Proteins in the ileal digesta of growing pigs fed a nitrogen-free diet

Growing barrows fitted with a T-cannula in the distal ileum were fed a nitrogen-free diet, and the liquid fraction of the ileal digesta they produced was analysed. Because the diet contains no protein, the proteins recovered are endogenous: digestive enzymes secreted by the pancreas, enzymes shed from the intestinal brush border, mucus and immune proteins, and material from sloughed cells. Such losses are what nutritionists call basal endogenous losses, and they are used to correct estimates of how digestible dietary amino acids are. The nitrogen-free diet is a standard way to measure them, but in this study it lowered pancreatic and intestinal secretions and raised proteins linked to inflammation and epithelial turnover compared with a casein diet, suggesting it may not reflect normal basal losses. Digesta was collected over two days from each of eight animals, and the digesta supernatants from all eight were pooled into a single sample before analysis.

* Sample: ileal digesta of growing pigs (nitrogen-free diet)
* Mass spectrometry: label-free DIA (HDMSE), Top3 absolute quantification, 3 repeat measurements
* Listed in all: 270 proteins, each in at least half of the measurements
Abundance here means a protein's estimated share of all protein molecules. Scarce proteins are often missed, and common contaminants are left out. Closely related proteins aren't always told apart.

Ig lambda chain C region (P01846): 78000 ppm; Chymotrypsin-like elastase family member 2A (CELA2A/PLAT) [P08419]: 32000 ppm; Maltase-glucoamylase (MGAM) [A0A287A042]: 30000 ppm; Carboxypeptidase B (CPB1) [P09955]: 26000 ppm; Cytosol aminopeptidase (LAP3) [A0A5G2QAG3]: 24000 ppm; Annexin A4 (ANXA4) [P08132]: 19000 ppm; Putative trypsinogen (try) [C6L245]: 18000 ppm; IgA constant region (A0A287B626): 17000 ppm; Neprilysin (MME) [A0A5K1U856]: 16000 ppm; Sucrase-isomaltase, intestinal (SI) [P56729]: 16000 ppm.
Chymotrypsin-C (CTRC) [F1SUW2]: 16000 ppm; Angiotensin-converting enzyme (ACE) [F1RRW5]: 15000 ppm; Carboxypeptidase A1 (CPA1) [P09954]: 15000 ppm; N-acetylated alpha-linked acidic dipeptidase like 1 (NAALADL1) [A0A5G2RDG3]: 15000 ppm; Ectonucleotide pyrophosphatase/phosphodiesterase 3 (ENPP3) [K7GMV8]: 13000 ppm; Polymeric immunoglobulin receptor (PIGR) [Q29244]: 13000 ppm; SERPIN domain-containing protein (LOC106504545) [F1SCC9]: 13000 ppm; Sphingomyelin phosphodiesterase acid like 3B (SMPDL3B) [F1STN0]: 12000 ppm; Alpha-1-antitrypsin (SERPINA1) [P50447]: 12000 ppm; Proteinase 3 (PRTN3) [F1S6S9]: 11000 ppm.
Meprin A subunit (MEP1B) [F1SAL4]: 11000 ppm; Alpha-2-macroglobulin (A2M) [A0A5G2Q8I9]: 10000 ppm; Aminopeptidase N (ANPEP) [P15145]: 10000 ppm; S100 calcium binding protein A9 (S100A9) [K7GME6]: 9300 ppm; Protein S100-A12 (S100A12) [P80310]: 9200 ppm; Olfactomedin 4 (OLFM4) [A0A287AW14]: 9100 ppm; Chymotrypsin-like elastase family member 1 (CELA1) [P00772]: 8600 ppm; Peptidase S1 domain-containing protein (LOC110261434) [A0A287BD64]: 8300 ppm; FCGBP protein (FCGBP) [A0A287BCE6]: 7800 ppm; Tartrate-resistant acid phosphatase type 5 (ACP5) [P09889]: 7500 ppm.
Ig-like domain-containing protein (A0A286ZIM1): 7100 ppm; Cadherin related family member 5 (CDHR5) [A0A287AHX7]: 6800 ppm; Protegrin-1 (NPG1) [P32194]: 6800 ppm; Ig-like domain-containing protein (A0A287BAB3): 6800 ppm; Dipeptidyl peptidase 4 (DPP4) [P22411]: 6500 ppm; Calcium-activated chloride channel regulator 1 (CLCA1) [A0A287A0E9]: 6300 ppm; Maltase-glucoamylase 2 (putative) (MGAM2) [A0A287A375]: 6300 ppm; Glycerol kinase (GK) [K7GRB9]: 5700 ppm; Chymotrypsin like (CTRL) [I3LCF8]: 5500 ppm; Meprin A subunit (MEP1A) [A0A5G2QPZ8]: 5300 ppm.
Serotransferrin (TF) [P09571]: 5300 ppm; Insulin like growth factor 2 receptor (IGF2R) [F1SB67]: 5100 ppm; Centrosomal protein 128 (CEP128) [A0A286ZYM9]: 4700 ppm; IF rod domain-containing protein (LOC100737030) [A0A287AHM5]: 4700 ppm; Coiled-coil domain containing 191 (CCDC191) [F1SP97]: 4700 ppm; Beta-glucuronidase (GUSB) [Q4FAT7]: 4600 ppm; CDK5 regulatory subunit associated protein 3 (CDK5RAP3) [A0A5G2R2E2]: 4200 ppm; Cytoplasmic dynein 2 heavy chain 1 (DYNC2H1) [A0A5G2QCE4]: 4100 ppm; Transthyretin (TTR) [P50390]: 4100 ppm; Scavenger receptor cysteine-rich domain-containing protein DMBT1 (DMBT1) [Q4A3R3]: 4100 ppm.
Cysteine rich secretory protein 3 (CRISP3) [I3LVL5]: 3900 ppm; Peptidase S1 domain-containing protein (LOC100621820) [I3LHI7]: 3900 ppm; Ig-like domain-containing protein (A0A075B7H9): 3900 ppm; Mitochondrial transcription rescue factor 1 (MTRES1) [A0A287BK29]: 3900 ppm; Methionine aminopeptidase (METAP1) [A0A287BQW1]: 3900 ppm; Coiled-coil domain containing 15 (CCDC15) [F1S793]: 3900 ppm; Protein S100 (S100A8) [C3S7K5]: 3900 ppm; Sacsin isoform X1 (SACS) [A0A286ZMI9]: 3800 ppm; Glutamyl aminopeptidase (ENPEP) [Q95334]: 3700 ppm; Annexin A1 (ANXA1) [P19619]: 3700 ppm.
Pancreatic alpha-amylase (AMY2) [P00690]: 3600 ppm; Ligand dependent nuclear receptor corepressor like (LCORL) [A0A5G2QJW3]: 3500 ppm; Proteasome subunit beta type-8 (PSMB8) [Q29576]: 3400 ppm; Peptidase S1 domain-containing protein (CTRB2) [A0A5G2QSL2]: 3200 ppm; OVOS protein (PZP) [A0A287BDU7]: 3100 ppm; Alpha-amylase (LOC100153446) [I3LSA5]: 3100 ppm; Azurocidin (AZU1) [P80015]: 3100 ppm; Ig-like domain-containing protein (A0A286ZLN6): 3100 ppm; Myotubularin (MTM1) [A0A286ZKK1]: 3100 ppm; Ig-like domain-containing protein (A0A075B7I6): 3100 ppm.
Adenosine deaminase (ADA) [A0A5G2QU98]: 3100 ppm; Alpha-amylase (LOC100153854) [F1S573]: 3000 ppm; Rho guanine nucleotide exchange factor 3 (ARHGEF3) [A0A287BP24]: 3000 ppm; Alpha-2-antiplasmin isoform X2 (SERPINF2) [A0A287B9B3]: 2900 ppm; Keratin 7 (KRT7) [A0A287AG48]: 2900 ppm; Joining chain of multimeric IgA and IgM (JCHAIN) [A0A287B5V2]: 2900 ppm; Endoribonuclease Dicer (DICER1) [A0A286ZR26]: 2900 ppm; Golgin A4 (GOLGA4) [A0A5G2QNW5]: 2900 ppm; Ig-like domain-containing protein (LOC100523213) [F1RL06]: 2800 ppm; Assembly factor for spindle microtubules (ASPM) [A0A287A985]: 2800 ppm.
Opioid growth factor receptor like 1 (OGFRL1) [A0A287BRA0]: 2800 ppm; Angiotensin-converting enzyme (ACE2) [K7GLM4]: 2800 ppm; Potassium voltage-gated channel subfamily H member 1 (KCNH1) [A0A287ACY3]: 2800 ppm; Enteropeptidase (TMPRSS15) [P98074]: 2700 ppm; Synapsin III (SYN3) [A0A287AFB0]: 2700 ppm; Histone-lysine N-methyltransferase (KMT2A) [A0A286ZRD9]: 2700 ppm; DIS3-like exonuclease 1 (DIS3L) [F1SJJ9]: 2700 ppm; Synaptotagmin 4 (SYT4) [A0A287A0G7]: 2600 ppm; Cadherin-17 (CDH17) [A0A286ZU93]: 2600 ppm; Dipeptidase 1 (DPEP1) [P22412]: 2600 ppm.
Cysteine--tRNA ligase (CARS2) [A0A287A2J3]: 2600 ppm; Growth differentiation factor 2 (GDF2) [F1SEL6]: 2500 ppm; Supervillin (SVIL) [A0A287BT51]: 2500 ppm; HAUS augmin like complex subunit 3 (HAUS3) [A0A5K1VJU7]: 2500 ppm; Chloride channel accessory 4 (CLCA4) [F1S4D1]: 2400 ppm; Ankyrin-2 (ANK2) [A0A287AUI5]: 2400 ppm; Serpin family B member 10 (SERPINB10) [F1SMW8]: 2400 ppm; Xaa-Pro aminopeptidase 2 (XPNPEP2) [Q95333]: 2400 ppm; Plexin A4 (PLXNA4) [A0A480W7U2]: 2400 ppm; ASH1 like histone lysine methyltransferase (ASH1L) [A0A5G2RMY5]: 2300 ppm.
Serpin family B member 11 (SERPINB11) [I3LJB0]: 2300 ppm; Oviduct-specific glycoprotein (OVGP1) [Q28990]: 2300 ppm; Glutamate carboxypeptidase 2 (FOLH1) [O77564]: 2300 ppm; Mucin-2 (MUC2) [A0A5G2QSD1]: 2300 ppm; Cobalamin binding intrinsic factor (CBLIF) [F1RI90]: 2200 ppm; Family with sequence similarity 151 member A (FAM151A) [A0A287B7Q4]: 2200 ppm; Glandular kallikrein (KLK1) [P00752]: 2200 ppm; Non-specific serine/threonine protein kinase (LRRK2) [F1SHN7]: 2200 ppm; Ecotropic viral integration site 5 (EVI5) [A0A286ZM40]: 2100 ppm; Triacylglycerol lipase (PNLIP) [A0A5G2RJR8]: 2100 ppm.
AP complex subunit beta (AP1B1) [A0A286ZWT0]: 2100 ppm; DUF1725 domain-containing protein (A0A5G2QX93): 2100 ppm; Disintegrin and metalloproteinase domain-containing protein 10 (ADAM10) [O77633]: 2100 ppm; Keratin 18 (KRT18) [A0A5G2RBD3]: 2000 ppm; Crystallin beta-gamma domain containing 3 (CRYBG3) [I3LUY9]: 2000 ppm; Myeloperoxidase (MPO) [F1RRP1]: 2000 ppm; Phosphatidylinositol-3_4_5-trisphosphate dependent Rac exchange factor 1 (PREX1) [A0A286ZUE0]: 2000 ppm; Leukocyte elastase inhibitor (SERPINB1) [P80229]: 1900 ppm; Ig-like domain-containing protein (A0A286ZYQ7): 1900 ppm; Fibronectin (FN1) [F1SS24]: 1900 ppm.
Gastrotropin (FABP6) [P10289]: 1900 ppm; Growth factor receptor bound protein 2 (GRB2) [A0A5G2QG04]: 1900 ppm; Oral-facial-digital syndrome 1 protein isoform 1 (LOC110255257) [A0A286ZSU5]: 1900 ppm; Alpha-synuclein (SNCA) [Q3I5G7]: 1800 ppm; Ectonucleotide pyrophosphatase/phosphodiesterase 7 (ENPP7) [F1RZ75]: 1800 ppm; Hemopexin (HPX) [P50828]: 1800 ppm; Complement C3 (C3) [P01025]: 1800 ppm; MHC class I antigen 2 (LOC100513601) [A0A287AFM5]: 1800 ppm; Non-specific serine/threonine protein kinase (TRIO) [A0A5G2R646]: 1700 ppm; Alpha-1-antichymotrypsin 2 (LOC100156325) [A0A287B9R5]: 1700 ppm.
Ig-like domain-containing protein (A0A286ZKR7): 1700 ppm; Polyubiquitin-C (UBC/UBA52) [P0CG68]: 1700 ppm; Serpin family G member 1 (SERPING1) [A0A5K1UE53]: 1700 ppm; Lysosomal associated membrane protein 1 (LAMP1) [F1RN44]: 1700 ppm; Leukocyte cysteine proteinase inhibitor 1 (P35479): 1600 ppm; Ly6/PLAUR domain-containing protein 8 preproprotein (LYPD8) [F1S5V7]: 1600 ppm; Glutathione hydrolase 1 proenzyme (GGT1) [P20735]: 1500 ppm; Keratin_2_head domain-containing protein (LOC100621351) [F1SGI5]: 1500 ppm; Phospholipid-transporting ATPase (ATP11B) [A0A287AF92]: 1500 ppm; Lysozyme C-1 (P12067): 1500 ppm.
Immunoglobulin heavy constant mu (A0A287ALC1): 1400 ppm; Zinc finger protein 638 (ZNF638) [A0A287A0A1]: 1400 ppm; Glial fibrillary acidic protein (GFAP) [A0A287AFQ9]: 1400 ppm; Ig-like domain-containing protein (A0A287ALJ6): 1400 ppm; Nuclear distribution protein nudE-like 1 (NDEL1) [A0A5K1VS15]: 1400 ppm; Non-specific serine/threonine protein kinase (SLK) [A0A287APG0]: 1300 ppm; Structural maintenance of chromosomes flexible hinge domain containing 1 (SMCHD1) [A0A5G2QTG1]: 1300 ppm; SERPIN domain-containing protein (LOC106504547) [A0A286ZM84]: 1300 ppm; UL16 binding protein 1 (ULBP1) [I6L5V9]: 1300 ppm; Replication factor C subunit 1 (RFC1) [A0A286ZJZ9]: 1300 ppm.
Histone acetyltransferase (CREBBP) [A0A287AQQ6]: 1300 ppm; Acetyl-CoA carboxylase 1 (ACACA) [A0A480I1V1]: 1300 ppm; F-box domain-containing protein (A0A286ZRZ6): 1200 ppm; Tubulin gamma chain (TUBG1) [A0A287BHZ2]: 1200 ppm; Rho GTPase activating protein 21 (ARHGAP21) [I3LDR4]: 1200 ppm; Ig-like domain-containing protein (F1STC5): 1200 ppm; Lactotransferrin (LTF) [P14632]: 1200 ppm; Transient receptor potential cation channel subfamily M member 8 (TRPM8) [F1SM15]: 1200 ppm; Peptidoglycan-recognition protein (PGLYRP1) [A0A286ZI97]: 1100 ppm; Ferritin (FTH1) [A0A287AL10]: 1100 ppm.
Ectonucleoside triphosphate diphosphohydrolase 8 (ENTPD8) [F1RVW6]: 1100 ppm; Selenium binding protein 1 (SELENBP1) [A0A286ZRR3]: 1100 ppm; Interferon induced protein with tetratricopeptide repeats 3 (IFIT3) [F1SCY2]: 1100 ppm; Latexin (LXN) [I3LN84]: 1100 ppm; RNA-directed DNA polymerase (A0A5G2R626): 1000 ppm; Transcobalamin-1 (TCN1) [P17630]: 1000 ppm; Ig-like domain-containing protein (A0A286ZSX6): 990 ppm; Vascular endothelial growth factor receptor 3 (FLT4) [F1S5Q6]: 980 ppm; Serpin B8 isoform a (SERPINB8) [F1SMX7]: 960 ppm; Mitochondrial rRNA methyltransferase 1 (MRM1) [A0A5G2RGS9]: 920 ppm.
Peptidase S1 domain-containing protein (LOC100739735) [A0A287APT2]: 900 ppm; Leucine-rich repeat and WD repeat-containing protein 1 (LRWD1) [F1RKF3]: 860 ppm; Chloride channel accessory 2 (CLCA2) [F1S4C6]: 830 ppm; Plexin A1 (PLXNA1) [A0A287A6D8]: 820 ppm; Voltage-dependent L-type calcium channel subunit alpha (CACNA1D) [A0A5G2QE81]: 820 ppm; Synaptotagmin 5 (SYT5) [A0A5K1V9N9]: 820 ppm; Superoxide dismutase (SOD2) [A0A287A4Z2]: 810 ppm; IF rod domain-containing protein (LOC100155249) [A0A287BQI8]: 810 ppm; Phospholipase B1_ membrane-associated (PLB1) [A0A286ZPB0]: 800 ppm; Peptidase D (PEPD) [A0A5G2QCI8]: 800 ppm.
Zinc finger CCCH domain-containing protein 11A isoform X1 (ZC3H11A) [F1S6B2]: 780 ppm; Pre-mRNA processing factor 8 (PRPF8) [F1RHH8]: 770 ppm; SERPIN domain-containing protein (LOC396684) [A0A287BM11]: 770 ppm; Integrin beta-2 (ITGB2) [P53714]: 760 ppm; Dipeptidyl peptidase like 6 (DPP6) [A0A5G2R7I6]: 750 ppm; Ig-like domain-containing protein (A0A287AP28): 750 ppm; Tektin (TEKT1) [F1RGN9]: 740 ppm; 26S proteasome non-ATPase regulatory subunit 12 (PSMD12) [A0A480SMR6]: 730 ppm; Non-specific serine/threonine protein kinase (I3L821): 720 ppm; WASH complex subunit 4 (WASHC4) [F1SG40]: 720 ppm.
Immunoglobulin heavy constant mu (A0A286ZJL9): 720 ppm; Integrator complex subunit 1 (INTS1) [A0A5G2QB34]: 710 ppm; NHS actin remodeling regulator (NHS) [A0A287A159]: 690 ppm; Leucine zipper putative tumor suppressor 1 (LZTS1) [F1RMZ7]: 680 ppm; Salivary lipocalin (SAL1) [P81608]: 680 ppm; Histone acetyltransferase (EP300) [I3L9U8]: 660 ppm; Ig-like domain-containing protein (A0A287ANX9): 650 ppm; Keratin, type I cytoskeletal 20 (KRT20) [Q29218]: 630 ppm; Diaphanous related formin 1 (DIAPH1) [A0A5G2QRI9]: 620 ppm; Coiled-coil domain containing 57 (CCDC57) [A0A287AIG5]: 620 ppm.
C-type lectin domain family 1 member B (CLEC1B) [I3LNV9]: 620 ppm; Zinc finger protein 644 (ZNF644) [A0A481BE79]: 610 ppm; Dynein regulatory complex subunit 7 (DRC7) [A0A5G2R6L9]: 590 ppm; NIMA related kinase 9 (NEK9) [F1S2Q4]: 580 ppm; IF rod domain-containing protein (LOC106507258) [A0A287A4P2]: 580 ppm; Fibrous sheath-interacting protein 1 (FSIP1) [A0A287ATI8]: 580 ppm; Eosinophil peroxidase (EPX) [F1RSB4]: 570 ppm; Lipocalin 2 (LCN2) [F1RRX1]: 550 ppm; ATPase family AAA domain containing 2B (ATAD2B) [A0A287BGV4]: 550 ppm; Vimentin (VIM) [P02543]: 530 ppm.
ATP binding cassette subfamily C member 5 (ABCC5) [A0A286ZKF6]: 470 ppm; Ferritin (FTL) [F1RIP3]: 460 ppm; Dihydrolipoyllysine-residue succinyltransferase component of 2-oxoglutarate dehydrogenase complex, mitochondrial (DLST) [Q9N0F1]: 460 ppm; RNA helicase (EIF4A2) [A0A286ZJC3]: 450 ppm; Ficolin-2 (FCN2) [Q29041]: 450 ppm; Serine protease 8 (PRSS8) [A0A286ZNI7]: 440 ppm; Zinc transporter 9 (SLC30A9) [A0A5G2QXW4]: 420 ppm; Albumin (ALB) [P08835]: 410 ppm; Creatine kinase U-type, mitochondrial (CKMT1) [Q29577]: 390 ppm; Cilia and flagella associated protein 99 (CFAP99) [A0A286ZTY5]: 370 ppm.
Nucleophosmin (NPM1) [I3LUP6]: 370 ppm; Keratin 8 (KRT8) [A0A287A8E9]: 360 ppm; SNF2 histone linker PHD RING helicase (SHPRH) [A0A286ZWA9]: 350 ppm; Superoxide dismutase [Cu-Zn] (SOD1) [P04178]: 340 ppm; Ig-like domain-containing protein (A0A075B7J0): 340 ppm; Neutral ceramidase (ASAH2) [A0A5G2Q9X4]: 330 ppm; Heat shock protein beta-1 (HSPB1) [Q5S1U1]: 330 ppm; NOP protein chaperone 1 (NOPCHAP1) [A0A287B664]: 330 ppm; Cadherin related family member 2 (CDHR2) [F1S3A1]: 320 ppm; Bassoon presynaptic cytomatrix protein (BSN) [A0A287A274]: 320 ppm.
BCL2 like 14 (BCL2L14) [F1SQ67]: 310 ppm; Actin gamma 2_ smooth muscle (ACTG2) [A0A287A6R7]: 310 ppm; Ficolin-1 (FCN1) [Q29042]: 290 ppm; Intraflagellar transport 172 (IFT172) [I3LPC6]: 290 ppm; KRAB-A domain containing 1 (KRBA1) [A0A287AES3]: 280 ppm; Odorant-binding protein (LOC100626157) [P81245]: 280 ppm; Cadherin-1 (CDH1) [A0A287BPL8]: 280 ppm; Annexin A2 (ANXA2) [P19620]: 280 ppm; WW domain-containing oxidoreductase (WWOX) [A0A5G2QQF9]: 280 ppm; Receptor protein-tyrosine kinase (FLT1) [F1RSU5]: 270 ppm.
Ubiquitin_3 domain-containing protein (GGNBP1) [F1RZR1]: 260 ppm; ADP-ribosyl cyclase/cyclic ADP-ribose hydrolase (BST1) [A0A5G2QZ47]: 260 ppm; Ig-like domain-containing protein (A0A287AA42): 240 ppm; Glyceraldehyde-3-phosphate dehydrogenase (GAPDH) [P00355]: 240 ppm; Carboxypeptidase O (CPO) [A0A286ZYQ1]: 220 ppm; Folate receptor alpha (FOLR1) [A0A287BLX2]: 210 ppm; Nik related kinase (NRK) [A0A5G2QI94]: 190 ppm; Cullin associated and neddylation dissociated 1 (CAND1) [A0A5G2RAC7]: 190 ppm; Ig-like domain-containing protein (A0A075B7I9): 190 ppm; Mucin 13_ cell surface associated (MUC13) [F1SQ58]: 190 ppm.
Zinc finger protein 675 (A0A287AP59): 180 ppm; Carcinoembryonic antigen-related cell adhesion molecule 1 (CEACAM1) [A0A286ZYT5]: 150 ppm; Alkaline phosphatase (LOC100522404) [A0A286ZUK3]: 140 ppm; Protein-serine/threonine phosphatase (SSH1) [F1RGB0]: 140 ppm; Ankyrin repeat and sterile alpha motif domain containing 3 (ANKS3) [A0A287ABU8]: 130 ppm; Pancreatic lipase-related protein 2 (PNLIPRP2) [D7EZN2]: 110 ppm; Triacylglycerol lipase (PNLIPRP1) [F6Q1W0]: 110 ppm; Jacalin-type lectin domain-containing protein (ZG16B) [A0A286ZQK6]: 96 ppm; Glycoprotein 2 (GP2) [F1RPA7]: 84 ppm; Homer protein homolog 3 isoform X1 (HOMER3) [F1S8D2]: 81 ppm.
L1 transposable element (A0A5G2RH22): 81 ppm; Stomatin (STOM) [A0A287B310]: 80 ppm; Galectin-3-binding protein (LGALS3BP) [A0A287A604]: 54 ppm; PiggyBac transposable element derived 1 (PGBD1) [F1S1R8]: 43 ppm; Choline transporter-like protein 4 (SLC44A4) [A5PF08]: 42 ppm; LAS1 like ribosome biosis factor (LAS1L) [F1RTN1]: 30 ppm; Neuralized E3 ubiquitin protein ligase 2 (NEURL2) [F1SC72]: 26 ppm; Nucleoporin 42 (NUP42) [A0A481B791]: 15 ppm; Serpin family B member 6 (SERPINB6) [A0A286ZRF3]: 13 ppm; Synaptotagmin 3 (SYT3) [F1RH13]: 5.4 ppm.

Pancreatic proteases dominate much of the top of the list (elastase 2A, carboxypeptidases B and A1, chymotrypsin-C and a trypsinogen), alongside brush-border hydrolases such as maltase-glucoamylase, sucrase-isomaltase, aminopeptidase N, meprin, neprilysin and angiotensin-converting enzyme. The most abundant single protein is an immunoglobulin lambda constant region, and secretory IgA components (IgA constant region, polymeric immunoglobulin receptor, J chain) are also prominent. Innate defence proteins of neutrophil and epithelial origin, including S100A9, S100A12, protegrin-1, proteinase 3 and olfactomedin 4, point to a host-defence contribution to the endogenous protein pool. Values are percentage shares of the total quantified protein, not absolute amounts. The three replicates are technical splits of one pool from eight pigs, so they do not capture variation between animals.